## Metabolite changes in rat right atrium after ex vivo ischemia and reperfusion

Langendorff-perfused rat hearts, supplied with glucose as the only fuel and with blebbistatin present, underwent 25 minutes of global no-flow ischemia at body temperature and then 30 minutes of reperfusion, and were compared with hearts perfused without ischemia. Ischemia of this length made the atria prone to fibrillation. Right atrial tissue was profiled with a targeted ion chromatography–mass spectrometry panel of anionic metabolites.

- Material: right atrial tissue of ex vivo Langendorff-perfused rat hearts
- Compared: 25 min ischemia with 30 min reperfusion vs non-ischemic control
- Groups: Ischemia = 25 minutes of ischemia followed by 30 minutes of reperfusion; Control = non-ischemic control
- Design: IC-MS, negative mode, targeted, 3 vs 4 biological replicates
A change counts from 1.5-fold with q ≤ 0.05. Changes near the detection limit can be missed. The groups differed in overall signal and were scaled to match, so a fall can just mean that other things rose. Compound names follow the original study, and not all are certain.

Of 114 compounds compared, 25 were higher and 14 lower in “Ischemia” than in “Control”.

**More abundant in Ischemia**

| molecule | fold change |
| --- | --- |
| Fumaric acid | 41× |
| Phosphocreatine | 12× |
| Ureidosuccinic acid | 8.7× |
| 5'-Phosphoribosyl-N-formylglycinamide | 7.7× |
| ADP-ribose | 7.1× |
| UDP-N-acetylglucosamine | 5.8× |
| GDP-mannose | 4.6× |
| CDP | 4.5× |
| IMP | 4.5× |
| CDP-ethanolamine | 4.2× |
| UMP | 3.6× |
| CTP | 3.5× |
| UDP-N-acetylgalactosamine | 3.3× |
| ADP-glucose | 3.3× |
| Phosphoethanolamine | 3.3× |
| 2,3-Diphosphoglyceric acid | 3.3× |
| CMP | 2.6× |
| UDP | 2.4× |
| cAMP | 2.3× |
| dGMP or AMP | 2.3× |
| Phosphoenolpyruvic acid | 2.2× |
| Ribonic acid | 2.1× |
| Glucaric acid | 2× |
| Sedoheptulose 1,7-bisphosphate | 1.6× |
| Glycerol 3-phosphate | 1.5× |

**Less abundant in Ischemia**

| metabolite | fold change |
| --- | --- |
| Fructose 6-phosphate | 7.6× |
| Glucose 6-phosphate | 7.3× |
| Deoxyribose 5-phosphate | 6.5× |
| Erythrose 4-phosphate | 4× |
| Mannose 6-phosphate | 3.6× |
| 6-Phosphogluconic acid | 3.2× |
| Threonic acid | 2.2× |
| Galacturonic acid | 2.2× |
| Glyceric acid | 2.1× |
| Pyroglutamic acid | 2× |
| Uridine | 1.9× |
| Ribose 1-phosphate | 1.7× |
| Asp-Glu | 1.6× |
| N-Acetylneuraminic acid | 1.6× |

Fumarate rises most strongly after ischemia, consistent with its known build-up when oxygen is lacking. Maleate may simply be fumarate detected under another name. Nucleotide sugars (UDP-N-acetylglucosamine, GDP-mannose, ADP-glucose) and cytidine nucleotides increase, whereas hexose phosphates, erythrose 4-phosphate and 6-phosphogluconate fall, pointing to depleted glycolytic and pentose phosphate intermediates after the ischemic episode.